Mus musculus Translation initiation factor eIF2B subunit gamma (Eif2b3)

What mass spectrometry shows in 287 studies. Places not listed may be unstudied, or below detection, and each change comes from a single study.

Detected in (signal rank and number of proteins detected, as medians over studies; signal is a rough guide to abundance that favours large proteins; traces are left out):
• N9 microglia: rank 720 of 6300 (1 study)
• lymph node T cells: rank 900 of 7000 (1 study)
• NSC-34 cells: rank 880 of 6300 (1 study)
• spermatogonia: rank 770 of 4600 (1 study)
• LLC cells: rank 1000 of 5500 (1 study)
• MH22a cells: rank 1200 of 6300 (1 study)
• cancer-associated fibroblasts: rank 1200 of 5500 (1 study)
• pluripotent stem cells: rank 1400 of 7000 (1 study)
• anterior presomitic mesoderm: rank 1400 of 7500 (1 study)
• somites: rank 1400 of 7500 (1 study)
• cortical astrocytes: rank 1300 of 6500 (1 study)
• gastruloids: rank 1200 of 5000 (1 study)
• B16 cells: rank 1300 of 5600 (1 study)
• posterior presomitic mesoderm: rank 1500 of 7400 (1 study)
• nucleus accumbens: rank 1300 of 5400 (1 study)
• blood progenitor cells: rank 1700 of 8300 (1 study)
• IMG microglial cells: rank 1600 of 7700 (2 studies, 1600 to 1700)
• embryonic stem cells: rank 1300 of 4900 (15 studies, middle half 1100 to 1700)
• embryonic fibroblasts: rank 1500 of 6400 (11 studies, middle half 1400 to 2000)
• pancreas: rank 1400 of 5300 (2 studies, 1300 to 1500)
• bone marrow inflammatory monocytes: rank 1600 of 6700 (1 study)
• reticulocytes: rank 890 of 2000 (1 study)
• head: rank 1500 of 5800 (1 study)
• CD8+ T cells: rank 1600 of 6500 (9 studies, middle half 1300 to 2200)
• activated B cells: rank 1800 of 7800 (2 studies, 1600 to 2000)
• Th17 cells: rank 1600 of 6000 (1 study)
• Ba/F3 cells: rank 1400 of 4900 (3 studies, 1400 to 1600)
• preCFU-E bone marrow progenitors: rank 1400 of 4400 (1 study)
• embryo: rank 1600 of 5700 (1 study)
• hepatocytes: rank 1800 of 6600 (3 studies, 1000 to 4300)
• ML-1 cells: rank 1800 of 7000 (1 study)
• NIH-3T3 cells: rank 1400 of 3900 (3 studies, 870 to 1500)
• full-grown oocytes: rank 1400 of 4200 (1 study)
• mini-oocytes: rank 1700 of 6000 (1 study)
• C2C12 cells: rank 1700 of 6100 (2 studies, 1300 to 2200)
• heart left ventricle: rank 1600 of 5100 (1 study)
• hippocampal neurons: rank 1900 of 7300 (2 studies, 1800 to 2100)
• lens fiber cells: rank 1100 of 2300 (1 study)
• LM3 cells: rank 1700 of 5800 (1 study)
• pancreatic islets: rank 1800 of 5900 (3 studies, 1500 to 2000)
• bone marrow: rank 2100 of 7600 (2 studies, 1600 to 2500)
• cytotoxic T cells: rank 1900 of 6600 (5 studies, 1500 to 2000)
• pre-B cells: rank 1300 of 3100 (1 study)
• BV-2 cells: rank 2000 of 7100 (2 studies, 1900 to 2200)
• testis: rank 1900 of 5900 (5 studies, 1000 to 2500)
• embryonic cerebral cortex: rank 1900 of 6200 (2 studies, 1600 to 2300)
• thymus: rank 2200 of 8000 (1 study)
• podocytes: rank 2200 of 7400 (1 study)
• bEnd.3 cells: rank 1900 of 5600 (1 study)
• morula: rank 1500 of 3300 (1 study)
• retinal progenitor cells: rank 1800 of 4700 (1 study)
• skeletal muscle: rank 1700 of 4200 (4 studies, 1300 to 3400)
• lung fibroblasts: rank 2200 of 7100 (1 study)
• cortical neurons: rank 2000 of 6000 (5 studies, 1500 to 2700)
• preMegE bone marrow progenitors: rank 1700 of 4200 (1 study)
• spinal cord neural stem cells: rank 1900 of 5400 (1 study)
• neural progenitor cells: rank 2100 of 6300 (1 study)
• stomach: rank 2300 of 7700 (3 studies, 530 to 3400)
• CD4+ T cells: rank 2300 of 7100 (6 studies, 1400 to 2800)
• oocytes and preimplantation embryos: rank 1400 of 2600 (1 study)
• spinal cord stem cell cultures: rank 1900 of 4900 (1 study)
• mIMCD-3 cells: rank 1900 of 4700 (1 study)
• glomeruli: rank 2800 of 9700 (1 study)
• NCU10K cells: rank 1700 of 3600 (1 study)
• MIN6 cells: rank 2100 of 5600 (2 studies, 1400 to 2900)
• 3T3-L1 adipocytes: rank 1600 of 3000 (1 study)
• liver: rank 2100 of 5600 (34 studies, middle half 1800 to 2600)
• dentate gyrus: rank 2000 of 4700 (1 study)
• soleus muscle: rank 2100 of 5100 (2 studies, 1700 to 2500)
• spleen: rank 2400 of 7000 (6 studies, 1900 to 3700)
• primary myoblasts: rank 2100 of 5000 (2 studies, 1500 to 2700)
• pancreatic epithelial cells: rank 2200 of 5400 (1 study)
• large intestine: rank 2500 of 7300 (1 study)
• iKras PDAC cells: rank 2100 of 5100 (1 study)
• gonadal adipose tissue: rank 2400 of 6400 (1 study)
• AML cells: rank 2200 of 5600 (1 study)
• CGR8 cells: rank 2300 of 6000 (1 study)
• pancreatic cancer cells: rank 2600 of 7100 (1 study)
• spleen T cells: rank 1800 of 3300 (1 study)
• small intestine: rank 2200 of 5200 (1 study)
• RAW264.7 cells (Mus musculus with Streptococcus suis): rank 1600 of 2800 (1 study)
• fibroblasts: rank 2500 of 6400 (2 studies, 2100 to 2800)
• midbrain: rank 2200 of 5100 (1 study)
• adipose tissue: rank 2500 of 6500 (1 study)
• kidney medullary cells: rank 2000 of 4200 (1 study)
• kidney: rank 2600 of 6800 (7 studies, 1400 to 3800)
• Th2 cells: rank 2700 of 7200 (2 studies, 2100 to 3200)
• tail tendon: rank 1500 of 2300 (1 study)
• Hoxb8-derived macrophages: rank 2300 of 5100 (2 studies, 2200 to 2400)
• subcutaneous white adipose tissue: rank 2600 of 6100 (1 study)
• hematopoietic progenitor cells: rank 2700 of 6600 (1 study)
• T cells: rank 2600 of 6100 (1 study)
• induced regulatory T cells: rank 2000 of 3800 (1 study)
• preosteoclasts: rank 2500 of 5600 (1 study)
• blood myeloid cells: rank 2600 of 6000 (1 study)
• quadriceps muscle: rank 2300 of 4700 (2 studies, 2200 to 2300)
• bone marrow-derived macrophages: rank 2700 of 6200 (3 studies, 1400 to 2700)
• tibialis anterior muscle: rank 1900 of 3000 (1 study)
• prefrontal cortex: rank 2600 of 5600 (4 studies, 2500 to 3500)
• intestinal epithelial cells: rank 3000 of 7300 (1 study)
• thalamus: rank 3300 of 8800 (1 study)
• Hoxb8 progenitor cells: rank 2400 of 4800 (1 study)
• gastrocnemius muscle: rank 2400 of 4700 (2 studies, 2300 to 2500)
• rectus femoris muscle: rank 1800 of 2700 (1 study)
• lung: rank 2900 of 6300 (9 studies, middle half 2600 to 3500)
• hippocampus: rank 2900 of 6600 (12 studies, middle half 2700 to 3300)
• cultured microglia: rank 3000 of 7000 (1 study)
• forebrain: rank 3100 of 7600 (1 study)
• nucleus pulposus: rank 2400 of 4300 (1 study)
• glomerulus: rank 3100 of 7400 (2 studies, 1400 to 4800)
• reprogrammed hepatocytes: rank 2200 of 3800 (1 study)
• naive CD8+ T cells: rank 2500 of 4700 (2 studies, 2100 to 2800)
• neocortex: rank 2600 of 5100 (1 study)
• left atrium: rank 2700 of 5500 (1 study)
• intestine: rank 3300 of 8000 (1 study)
• brain: rank 3000 of 6600 (16 studies, middle half 2800 to 3200)
• bone marrow neutrophils: rank 2400 of 4200 (1 study)
• right atrium: rank 2700 of 5500 (1 study)
• B cells: rank 3100 of 6800 (2 studies, 2800 to 3400)
• hepatoma cells: rank 3500 of 8600 (1 study)
• Pfa1 cells: rank 2400 of 4100 (1 study)
• cortico-hippocampal neurons: rank 2400 of 4000 (1 study)
• spleen B cells: rank 2900 of 5900 (2 studies)
• neural stem cells: rank 2200 of 3400 (1 study)
• lineage-negative bone marrow cells: rank 2400 of 4000 (1 study)
• skin fibroblasts: rank 2800 of 5400 (1 study)
• cultured hippocampal neurons: rank 2500 of 4400 (1 study)
• striatum: rank 3100 of 6500 (3 studies, 2300 to 4400)
• lung neutrophils: rank 2400 of 4000 (2 studies)
• cerebellum: rank 3100 of 6600 (3 studies, 2000 to 3700)
• kidney glomerulus: rank 3600 of 8800 (1 study)
• left ventricle: rank 2700 of 4900 (2 studies, 2200 to 3200)
• liver sinusoidal endothelial cells: rank 3100 of 6500 (1 study)
• AML12 cells: rank 2400 of 3900 (2 studies, 2100 to 2700)
• cerebral cortex: rank 3300 of 7000 (5 studies, 1600 to 5000)
• retina: rank 2700 of 4800 (3 studies, 2300 to 3200)
• cardiomyocytes: rank 2900 of 5500 (1 study)
• right ventricle: rank 2800 of 5000 (2 studies, 2200 to 3400)
• primary neurons: rank 3800 of 9200 (1 study)
• osteoclasts: rank 2400 of 3400 (1 study)
• aorta: rank 2900 of 4800 (1 study)
• heart: rank 2900 of 4900 (11 studies, middle half 2200 to 3200)
• peritoneal mast cells: rank 3000 of 4700 (1 study)
• colon: rank 3400 of 6100 (2 studies, 2700 to 4100)
• bone marrow monocytes: rank 2900 of 4200 (1 study)
• mast cells: rank 3600 of 6600 (1 study)
• microglia: rank 3700 of 6700 (2 studies, 3200 to 4200)
• distal colon: rank 3500 of 6000 (1 study)
• thoracic aorta: rank 4100 of 7900 (1 study)
• peritoneal exudate cells: rank 3200 of 4700 (1 study)
• small intestine epithelium: rank 3300 of 4900 (1 study)
• hypothalamus: rank 3600 of 5500 (2 studies, 2700 to 4400)
• kidney tubules: rank 3700 of 6100 (2 studies, 3400 to 4000)
• ileum: rank 3700 of 6100 (1 study)
• cortex: rank 3900 of 6700 (1 study)
• proximal colon: rank 3700 of 5900 (1 study)
• peritoneal macrophages: rank 4100 of 6800 (1 study)
• gonadal white adipocytes: rank 4600 of 7600 (1 study)
• brain endothelial cells: rank 4900 of 7200 (1 study)

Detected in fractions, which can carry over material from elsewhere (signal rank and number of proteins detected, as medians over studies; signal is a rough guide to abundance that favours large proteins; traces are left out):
• J774 macrophages, light membranes: rank 570 of 3100 (1 study)
• C2C12 cells, cytoplasm: rank 1000 of 6900 (1 study)
• gastrocnemius muscle, soluble fraction: rank 900 of 4300 (1 study)
• mesothelial cells, cytosol: rank 1000 of 4200 (1 study)
• stem cells, chromatin: rank 1100 of 4600 (1 study)
• heart left ventricle, soluble fraction: rank 1100 of 3800 (1 study)
• embryonic stem cells, nucleus: rank 1200 of 4200 (1 study)
• brain endothelial cells, extracellular vesicles: rank 1300 of 4900 (1 study)
• small intestinal epithelial cells, cytosol: rank 1400 of 4900 (1 study)
• cerebral cortex, cytosol: rank 2200 of 8200 (1 study)
• hippocampus, cytosol: rank 2200 of 7800 (1 study)

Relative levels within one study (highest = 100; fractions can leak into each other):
• BV-2 cells 100, cultured microglia 38, microglia 32

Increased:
• secreted proteins in concentrated culture supernatant of mouse 9091 pancreatic cancer cells; trametinib plus nintedanib (3 days) vs untreated: 2.5x (n=3)
• secreted proteins in concentrated culture supernatant of mouse 9091 pancreatic cancer cells; trametinib plus nintedanib (7 days) vs untreated: 1.8x (n=3)
• primary B cells from mouse lymph nodes, activated in culture; LPS + IL-4 stimulation vs naive: 2.5x (n=3)
• primary B cells from mouse lymph nodes; activated vs naive: 2.2x (n=3)
• CD19+ B cells sorted from lymph nodes of adult C57BL/6 mice; LPS and IL-4 (24 h) vs naive: 1.9x (n=3)
• splenic CD23+ B cells from mice, purified and stimulated in vitro; TLR9 ligand added vs none, in wild-type B cells stimulated with anti-IgM and anti-CD40: 1.4x (n=4)
• splenic CD23+ B cells from mice, purified and stimulated in vitro; TLR9 ligand added vs none, in Rock1 knockout B cells stimulated with anti-IgM and anti-CD40: 1.4x (n=4)
• B cells purified from lymph nodes of adult C57BL/6 mice; anti-CD40 (40 h) vs naive: 1.6x (n=3)
• B cells purified from lymph nodes of adult C57BL/6 mice; anti-CD40 + IL-4 (40 h) vs naive: 1.7x (n=3)
• B cells purified from lymph nodes of adult C57BL/6 mice; anti-IgM (40 h) vs naive: 2.4x (n=3)
• B cells purified from lymph nodes of adult C57BL/6 mice; anti-IgM + anti-CD40 (40 h) vs naive: 2.7x (n=3); this study has 2 more such comparisons
• CD8+ T cells from wild-type mice; CD3/CD28 stimulation for 48 h vs not stimulated, Foxk1 knockout: 2.2x (n=4)
• mouse embryonic fibroblasts and early iPSC colonies during reprogramming with Yamanaka factors; day 3 vs day 0 of reprogramming, CYLD-deficient: 1.5x (n=3)
• livers of adult female mice after 24 h fasting; hepatocyte Tsc1 knockout with RagA GTP vs wild type: 1.3x (n=4)
• allograft tumors of mouse melanoma cells grown in C57BL/6 mice; Ndufs4 knockout vs non-targeting control: 1.4x (n=4)
• naive CD4+ T cells purified from spleens of mice; 24 h activation with anti-CD3/CD28 vs resting, young mice: 2.6x (n=3)

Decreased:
• hearts of mice; AAV wild-type Rbm20 vs PBS, in wild-type mice: 1.3x (n=4)
• neutrophils differentiated from mouse Hoxb8 cells for 4 days vs mouse Hoxb8 cell-derived progenitors, before differentiation; day 4 neutrophils vs day 0 progenitors, control cells: 2.4x (n=3)

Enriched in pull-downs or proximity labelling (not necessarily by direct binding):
• streptavidin pull-downs from mouse embryonic stem cells stably expressing BirA* fusion proteins; BirA*-LSD1 pull-down vs BirA*-NLS, retinoic acid for 66 h: quantified only in LSD1 66 h (n=4)
• anti-PROX1 and control IgG chromatin pull-downs from crosslinked nuclear extracts of liver of adult C57BL/6N mice; PROX1 pull-down vs control IgG: quantified only in PROX1 (n=4)
• nucleic acid affinity pull-downs from lysates of mouse RAW 264.7 macrophages; poly(A:U) vs poly(U): quantified only in poly(A:U) (n=4)

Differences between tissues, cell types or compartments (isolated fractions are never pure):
• Mus musculus; brain capillary fraction vs whole brain lysate: 3.4x lower (n=4)
• Mus musculus nuclear extract; kidney vs liver, ZT7: 1.7x lower (n=3)
• Mus musculus; liver vs brain: 1.4x higher (n=2)
• Mus musculus; liver vs brain: 1.5x higher (n=2)
• Mus musculus nuclear extract; lung vs liver, ZT7: 2.6x lower (n=3)